Proteasome subunit beta (PSMB4), Macaca mulatta

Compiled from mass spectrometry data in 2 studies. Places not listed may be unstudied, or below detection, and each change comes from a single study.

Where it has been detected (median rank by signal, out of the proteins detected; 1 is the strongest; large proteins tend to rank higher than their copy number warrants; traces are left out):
  thymus  #570 of 6800 (1 study)
  spleen  #550 of 6400 (1 study)
  liver  #540 of 4900 (1 study)
  pituitary gland  #680 of 7200 (1 study)
  duodenum  #680 of 5900 (1 study)
  ileocecum  #720 of 5300 (1 study)
  frontal pole  #780 of 6000 (1 study)
  uterus  #790 of 4800 (1 study)
  hypothalamus  #890 of 6100 (1 study)
  cecum  #920 of 6500 (1 study)
  facial skin  #670 of 3400 (1 study)
  supramarginal gyrus  #930 of 6200 (1 study)
  stomach  #990 of 6600 (1 study)
  fallopian tube  #980 of 6400 (1 study)
  superior temporal gyrus  #960 of 6000 (1 study)
  adrenal gland  #1100 of 7100 (1 study)
  seminal plasma  #530 of 1600 (1 study)
  hippocampus  #1000 of 5800 (1 study)
  ovary  #880 of 4400 (1 study)
  heart  #780 of 3300 (1 study)
  pancreas  #1000 of 5300 (1 study)
  skeletal muscle  #690 of 2000 (1 study)
  femoral vein  #910 of 3300 (1 study)
  kidney  #1300 of 5900 (1 study)
  femoral artery  #970 of 3500 (1 study)
  thyroid gland  #1200 of 5000 (1 study)
  carotid artery  #1300 of 4500 (1 study)
  lung  #1600 of 6200 (1 study)
  skin of back  #1600 of 5300 (1 study)
  aortic arch  #1600 of 4800 (1 study)